# Polyadenylate-binding protein 5 (PAB5) in Arabidopsis thaliana

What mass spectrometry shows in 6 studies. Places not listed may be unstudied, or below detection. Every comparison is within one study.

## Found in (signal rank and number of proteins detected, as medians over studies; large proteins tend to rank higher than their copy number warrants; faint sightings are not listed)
- mature pollen [rank 580 of 3700 (1 study)]
- embryo [rank 460 of 1900 (1 study)]
- cell suspension culture [rank 2400 of 4800 (1 study)]

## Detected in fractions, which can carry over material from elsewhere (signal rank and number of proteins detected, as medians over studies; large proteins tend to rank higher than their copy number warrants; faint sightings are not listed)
- cell suspension culture, soluble fraction [rank 1200 of 6000 (1 study)]

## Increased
- carbon starvation vs control with carbon, in atg8 nine-gene mutant, in Arabidopsis thaliana plants: 2.5-fold (n=4)

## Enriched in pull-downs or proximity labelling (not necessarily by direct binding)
- tagged bait pull-down vs empty vector pull-down, in TAP pull-downs from Arabidopsis thaliana cell cultures: 7.8-fold (n=3)